**CRH1 – Congo red hypersensitive protein 1, Saccharomyces cerevisiae**

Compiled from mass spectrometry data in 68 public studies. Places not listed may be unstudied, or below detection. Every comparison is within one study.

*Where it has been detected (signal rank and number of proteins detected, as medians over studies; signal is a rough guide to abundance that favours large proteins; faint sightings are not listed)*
cultured cells	no. 1200 of 3400 (59 studies, middle half 820 to 1700)
colonies	no. 1200 of 2500 (1 study)
meiotic cells	no. 1400 of 2600 (1 study)

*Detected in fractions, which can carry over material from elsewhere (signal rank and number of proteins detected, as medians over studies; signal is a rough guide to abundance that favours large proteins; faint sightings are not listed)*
cultured cells, nucleus	no. 540 of 3300 (1 study)
cultured cells, chromatin	no. 880 of 4300 (2 studies, 680 to 1100)
cultured cells, 12,000 g pellet	no. 900 of 3600 (1 study)

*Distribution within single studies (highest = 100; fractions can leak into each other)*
fractions of cultured cells: ER membranes, Rtn1 immunoisolation 100, whole 99, carbonate-washed membranes 56, crude membranes 30
fractions of cultured cells: 50 kDa filter retentate 100, 100 kDa filter retentate 23, 30 kDa filter retentate 9
fractions of cultured cells: 12,000 g pellet 100, 1,000 g pellet 81, 3,000 g pellet 78, 6,000 g pellet 78, down to 78,000 g pellet 9

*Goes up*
tunicamycin (4 h) vs untreated — wild-type Saccharomyces cerevisiae cells grown in SCD medium — 12x (n=4)
tunicamycin (2 h) vs untreated — wild-type Saccharomyces cerevisiae cells grown in SCD medium — 3.4x (n=4)
rpn4 deletion vs wild type, both untreated — wild-type Saccharomyces cerevisiae cells grown in SCD medium — 1.6x (n=4)
tunicamycin (4 h) vs untreated, in rpn4 deletion cells — wild-type Saccharomyces cerevisiae cells grown in SCD medium — 6.5x (n=4)
nitrogen limitation (C/N 30) vs carbon limitation — Saccharomyces cerevisiae chemostat cultures at dilution rate 0.2 per hour — 1.6x (n=2)
nitrogen limitation (C/N 50) vs carbon limitation — Saccharomyces cerevisiae chemostat cultures at dilution rate 0.2 per hour — 2.5x (n=2)
nitrogen limitation (C/N 115) vs carbon limitation — Saccharomyces cerevisiae chemostat cultures at dilution rate 0.2 per hour — 2.5x (n=2)
replicatively aged vs young cells, both in normal 2% dextrose — whole-cell extracts of Saccharomyces cerevisiae cells sorted by replicative age — 7.2x (n=3)
Hsf1 depletion with Msn2/Msn4 deletion vs control strain, at 42 °C for 30 min — Saccharomyces cerevisiae anchor-away strain cells — 1.6x (n=3)
desiccated and rehydrated soluble fraction vs total lysate — clarified lysate of Saccharomyces cerevisiae BY4742 cells from log-phase culture — 2x (n=3)
8 mM DTT (2 h) vs untreated — whole-cell homogenate of Saccharomyces cerevisiae (strain SSY122) cells grown in SCD medium — 4.6x (n=3)
2 ug/ml tunicamycin (3 h) vs untreated — whole-cell homogenate of Saccharomyces cerevisiae (strain SSY122) cells grown in SCD medium — 5.2x (n=3)
ethanol vs glucose as carbon source, wild type — Saccharomyces cerevisiae cells — 1.7x (n=4)
prior heat shock vs no heat shock, 1 h glucose starvation — haploid Saccharomyces cerevisiae cells grown in SCD medium — 1.7x (n=4)
prior heat shock vs no heat shock, 20 h glucose starvation — haploid Saccharomyces cerevisiae cells grown in SCD medium — 2.6x (n=4)
37 °C vs 23 °C in wild type — mitochondria isolated from Saccharomyces cerevisiae YPH499 cells — 1.7x (n=4)

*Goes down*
Zeocin vs untreated, in wild-type cells — chromatin fraction of alpha-factor G1-arrested Saccharomyces cerevisiae cells — 2.3x (n=3)
atg13 deletion vs wild type, both under nitrogen starvation — Saccharomyces cerevisiae W303-derived yeast cells — 2.5x (n=3)
atg13 pho81 double deletion vs wild type, both under nitrogen starvation — Saccharomyces cerevisiae W303-derived yeast cells — 2.3x (n=3)